Title: Human plasma lipids 2 hours after versus before a control-fat test meal

Healthy volunteers ate a test meal made with a control fat, a mixture of corn, safflower, sunflower and extra-virgin olive oils. Plasma from 2 hours after the meal was compared with fasting plasma from the same test days. After a fatty meal, dietary fat enters the blood as triacylglycerol-rich chylomicrons.

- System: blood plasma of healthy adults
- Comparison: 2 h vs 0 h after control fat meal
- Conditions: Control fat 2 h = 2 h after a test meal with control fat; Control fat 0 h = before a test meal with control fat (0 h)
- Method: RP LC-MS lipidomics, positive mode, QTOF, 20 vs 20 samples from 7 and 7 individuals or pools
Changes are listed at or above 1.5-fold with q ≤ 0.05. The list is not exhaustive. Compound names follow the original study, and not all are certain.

Of 244 compounds compared, 34 were higher and none lower in “Control fat 2 h” than in “Control fat 0 h”.

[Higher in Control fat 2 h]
- TG 42:2; 34×, 20/20 agree
- TG 42:1; 16×, 20/20 agree
- TG 48:4; 15×, 20/20 agree
- TG 44:2; 14×, 20/20 agree
- TG 46:2; 13×, 20/20 agree
- TG 48:3; 11×, 20/20 agree
- TG 46:1; 9.1×, 20/20 agree
- TG 44:1; 8.5×, 20/20 agree
- TG 42:3; 7.3×, 20/20 agree
- TG 48:5; 7.3×, 20/20 agree
- TG 46:3; 6.3×, 20/20 agree
- TG 46:4; 6.3×, 20/20 agree
- TG 40:1; 5.4×, 20/20 agree
- TG 58:3; 5.4×, 20/20 agree
- TG 58:2; 5.3×, 20/20 agree
- TG 59:3; 5.2×, 19/20 agree
- TG 60:3; 5.2×, 20/20 agree
- TG 56:2; 4.9×, 20/20 agree
- TG 56:1; 4.6×, 20/20 agree
- TG 44:0; 4.4×, 20/20 agree
- TG 60:2; 3.9×, 20/20 agree
- TG 58:1; 3.6×, 20/20 agree
- TG 54:5; 3.5×, 20/20 agree
- TG 54:4; 3.3×, 20/20 agree
- TG 57:2; 3.2×, 20/20 agree
- TG 59:2; 3.2×, 20/20 agree
- TG 42:0; 2.9×, 20/20 agree
- TG 54:2; 2.9×, 20/20 agree
- TG 60:4; 2.8×, 20/20 agree
- TG 40:0; 2.8×, 20/20 agree
- TG 57:1; 2.8×, 18/20 agree
- TG 56:3; 2.7×, 20/20 agree
- TG 54:3; 2.5×, 20/20 agree
- LPE 18:2; 1.7×, 20/20 agree

All the increases listed are triacylglycerols, which fits absorption of dietary fat. The largest rises are in short triacylglycerols with 42 to 48 acyl carbons, such as TG 42:2, TG 48:4 and TG 44:2. Very long species such as TG 58:3 and TG 60:3 also go up. The 20 replicates per group come from only 7 volunteers sampled on repeated days.